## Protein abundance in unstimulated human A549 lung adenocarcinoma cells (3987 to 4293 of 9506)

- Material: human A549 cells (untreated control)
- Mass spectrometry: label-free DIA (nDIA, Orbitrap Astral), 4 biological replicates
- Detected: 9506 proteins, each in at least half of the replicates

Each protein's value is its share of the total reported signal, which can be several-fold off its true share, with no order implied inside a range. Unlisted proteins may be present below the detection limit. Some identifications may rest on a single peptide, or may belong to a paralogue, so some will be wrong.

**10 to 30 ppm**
gene name	accession
ACADS	P16219
ACAP2	Q15057
ACOT8	O14734
ACSL6	Q9UKU0
ADAM9	Q13443
ADD2	P35612
ADO	Q96SZ5
AFAP1	Q8N556
AKAP17A	Q02040
AKAP9	Q99996
AKR7L	Q8NHP1
ALG13	Q9NP73
AMFR	Q9UKV5
ANKRD1	Q15327
ANKRD28	O15084
AP1G2	O75843
APIP	Q96GX9
ARFGAP3	Q9NP61
ARFIP2	P53365
ARHGEF7	Q14155
ARID2	Q68CP9
ARIH2	O95376
ARRB2	P32121
AS3MT	Q9HBK9
ASAP1	Q9ULH1
ASF1B	Q9NVP2
ATAD2B	Q9ULI0
ATCAY	Q86WG3
ATP6V1D	Q9Y5K8
ATXN2	Q99700
AUH	Q13825
BABAM1	Q9NWV8
BCAS3	Q9H6U6
BTAF1	O14981
C1orf122	Q6ZSJ8
CARNMT1	Q8N4J0
CASD1	Q96PB1
CC2D1A	Q6P1N0
CDC26	Q8NHZ8
CDC42BPA	Q5VT25
CDKAL1	Q5VV42
CENPC	Q03188
CENPV	Q7Z7K6
CGN	Q9P2M7
CLP1	Q92989
CMTR1	Q8N1G2
COG4	Q9H9E3
COMMD4	Q9H0A8
COMMD7	Q86VX2
COQ8A	Q8NI60
CRLF3	Q8IUI8
CTDSPL2	Q05D32
CYP20A1	Q6UW02
DCAF7	P61962
DCTN6	O00399
DDX28	Q9NUL7
DDX55	Q8NHQ9
DHRS7B	Q6IAN0
DIP2A	Q14689
DIS3L2	Q8IYB7
DNAJC17	Q9NVM6
DNMBP	Q6XZF7
DOCK9	Q9BZ29
DPF2	Q92785
DPYSL5	Q9BPU6
EHHADH	Q08426
EI24	O14681
EML2	O95834
EPB41L5	Q9HCM4
EPHA7	Q15375
EPHB2	P29323
EPS8L3	Q8TE67
ETFDH	Q16134
FAM114A2	Q9NRY5
FAM168B	A1KXE4
FAM86B2/FAM86B1	P0C5J1
FANCD2	Q9BXW9
FCHO2	Q0JRZ9
FCSK	Q8N0W3
FDFT1	P37268
FN3K	Q9H479
FNTB	P49356
FRYL	O94915
FTL	P02792
GAK	O14976
GALK2	Q01415
GCC2	Q8IWJ2
GEMIN8	Q9NWZ8
GGCX	P38435
GIPC3	Q8TF64
GNL3L	Q9NVN8
GNPAT	O15228
GNPDA2	Q8TDQ7
GOLGA3	Q08378
GOLGA7	Q7Z5G4
GOLM1	Q8NBJ4
GPAT3	Q53EU6
GPAT4	Q86UL3
GPS2	Q13227
GPX1	P07203
GPX4	P36969
GTF2H2	Q13888
GTPBP10	A4D1E9
H3C15	Q71DI3
HAX1	O00165
HCFC2	Q9Y5Z7
HDGFL3	Q9Y3E1
HERC2	O95714
HIP1R	O75146
HKDC1	Q2TB90
HLA-C	P10321
HMGA2	P52926
HNF4A	P41235
HPF1	Q9NWY4
HS3ST3B1	Q9Y662
IER3IP1	Q9Y5U9
IKBKB	O14920
IMPACT	Q9P2X3
IPO8	O15397
IQCA1	Q86XH1
IQGAP3	Q86VI3
KIDINS220	Q9ULH0
KIF14	Q15058
KIF3A	Q9Y496
KNSTRN	Q9Y448
LAGE3	Q14657
LCMT1	Q9UIC8
LDLR	P01130
LIMD1	Q9UGP4
LRRC8C	Q8TDW0
LTN1	O94822
LYSMD2	Q8IV50
MAN2B1	O00754
MAP2K6	P52564
MCCC1	Q96RQ3
MED12	Q93074
MED17	Q9NVC6
MED18	Q9BUE0
MED4	Q9NPJ6
MEF2D	Q14814
MET	P08581
Mgu	P10746
MLKL	Q8NB16
MLLT11	Q13015
MNAT1	P51948
MPHOSPH6	Q99547
MRC2	Q9UBG0
MTMR2	Q13614
MYD88	Q99836
NAA35	Q5VZE5
NAF1	Q96HR8
NEPRO	Q6NW34
NFYB	P25208
NME7	Q9Y5B8
NMI	Q13287
NPC2	P61916
NSMCE1	Q8WV22
NSUN4	Q96CB9
NT5C3B	Q969T7
NUBPL	Q8TB37
NUDT16	Q96DE0
NUDT4	Q9NZJ9
NUDT4B	A0A024RBG1
NUP58	Q9BVL2
OARD1	Q9Y530
ODR4	Q5SWX8
OSTM1	Q86WC4
OXNAD1	Q96HP4
PARG	Q86W56
PBRM1	Q86U86
PBXIP1	Q96AQ6
PCYT1A	P49585
PDE4D	Q08499
PDRG1	Q9NUG6
PDZD8	Q8NEN9
PFKFB2	O60825
PFKFB3	Q16875
PGGT1B	P53609
PHRF1	Q9P1Y6
PIP4K2B	P78356
PKIG	Q9Y2B9
PLCB4	Q15147
PLCD3	Q8N3E9
PLGRKT	Q9HBL7
PLPP2	O43688
PNPLA8	Q9NP80
POFUT2	Q9Y2G5
POLE	Q07864
POLR3A	O14802
POLR3C	Q9BUI4
POLR3E	Q9NVU0
PPP1R18	Q6NYC8
PPP1R2B	Q6NXS1
PPP4R2	Q9NY27
PRKAB1	Q9Y478
PRTFDC1	Q9NRG1
PTGR2	Q8N8N7
RABAC1	Q9UI14
RAC3	P60763
RANBP17	Q9H2T7
RBBP6	Q7Z6E9
RBCK1	Q9BYM8
RBKS	Q9H477
RCC1L	Q96I51
RHBDD2	Q6NTF9
RICTOR	Q6R327
RMI2	Q96E14
RMND1	Q9NWS8
RPP14	O95059
RPP40	O75818
RRAGB	Q5VZM2
RSF1	Q96T23
RXRB	P28702
S100A3	P33764
SASS6	Q6UVJ0
SCAF11	Q99590
SCAF8	Q9UPN6
SCO2	O43819
SCRN3	Q0VDG4
SDAD1	Q9NVU7
SDC4	P31431
SDHC	Q99643
SH3BP4	Q9P0V3
SHANK2	Q9UPX8
SHKBP1	Q8TBC3
SIRT3	Q9NTG7
SLAIN2	Q9P270
SLC12A4	Q9UP95
SLC33A1	O00400
SLC39A14	Q15043
SLIT1	O75093
SLU7	O95391
SMARCA2	P51531
SMG8	Q8ND04
SNRNP27	Q8WVK2
SNX29	Q8TEQ0
SP1	P08047
SPAST	Q9UBP0
SPATA20	Q8TB22
SPATS2	Q86XZ4
SPINT2	O43291
SSR3	Q9UNL2
STAMBPL1	Q96FJ0
STEAP3	Q658P3
STK3	Q13188
STRN4	Q9NRL3
SULT1A3/SULT1A4	P0DMM9
SUN1	O94901
SVIL	O95425
SYNM	O15061
TAF9	Q16594
TASOR	Q9UK61
TBC1D1	Q86TI0
TBC1D13	Q9NVG8
TBX2	Q13207
TCIRG1	Q13488
TERF2	Q15554
TGS1	Q96RS0
THAP11	Q96EK4
TIMELESS	Q9UNS1
TIMM10	P62072
TMEM14C	Q9P0S9
TMEM87B	Q96K49
TOE1	Q96GM8
TOX3	O15405
TOX4	O94842
TP53BP2	Q13625
TPD52L1	Q16890
TPMT	P51580
TRAF2	Q12933
TRIM8	Q9BZR9
TRIOBP	Q9H2D6
TSR3	Q9UJK0
TTC38	Q5R3I4
TTK	P33981
TXNDC9	O14530
UAP1	Q16222
UBAC2	Q8NBM4
UBE2H	P62256
UBE2Q1	Q7Z7E8
UBXN6	Q9BZV1
UFSP2	Q9NUQ7
UNC13D	Q70J99
UNG	P13051
UQCC1	Q9NVA1
USP19	O94966
USP48	Q86UV5
VAMP8	Q9BV40
VIRMA	Q69YN4
VMP1	Q96GC9
VPS51	Q9UID3
WDR45B	Q5MNZ6
WDR81	Q562E7
WRNIP1	Q96S55
XIAP	P98170
XPC	Q01831
YEATS4	O95619
YIPF4	Q9BSR8
ZC3H18	Q86VM9
ZC3H4	Q9UPT8
ZC3HAV1L	Q96H79
ZDHHC5	Q9C0B5
ZFYVE16	Q7Z3T8
ZMAT2	Q96NC0
ZNF281	Q9Y2X9
ZNF592	Q92610
ZNF598	Q86UK7